Title: pir (Pirin) in Danio rerio [F1QLW3]

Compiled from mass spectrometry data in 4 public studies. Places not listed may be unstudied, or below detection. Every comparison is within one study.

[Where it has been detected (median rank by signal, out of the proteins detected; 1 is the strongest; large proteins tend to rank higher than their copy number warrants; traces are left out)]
- sperm	rank 2000 of 4700 (1 study)
- atrium	rank 3500 of 5300 (1 study)
- larval trunk	rank 4300 of 6800 (1 study)

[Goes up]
- zebrafish PAC2 embryonic cell line cultured cells; day 14 (stationary phase) vs day 8 (exponential phase): 1.5x (n=4)
- zebrafish PAC2 embryonic cell line cultured cells; day 28 (late stationary phase) vs day 4 (early exponential phase): 1.6x (n=3)
- zebrafish PAC2 embryonic cell line cultured cells; day 18 (early stationary phase) vs day 7 (mid-exponential phase): 1.9x (n=3)